Title: Zea mays P40280 (Histone H2A)

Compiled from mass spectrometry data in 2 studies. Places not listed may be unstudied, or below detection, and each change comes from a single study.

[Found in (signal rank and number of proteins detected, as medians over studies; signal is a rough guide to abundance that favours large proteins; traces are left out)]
  embryo  no. 440 of 1700 (1 study)
  callus  no. 500 of 1100 (1 study)

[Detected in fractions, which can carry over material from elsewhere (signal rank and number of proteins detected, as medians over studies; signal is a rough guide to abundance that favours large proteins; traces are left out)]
  root, soluble fraction  no. 63 of 1100 (1 study)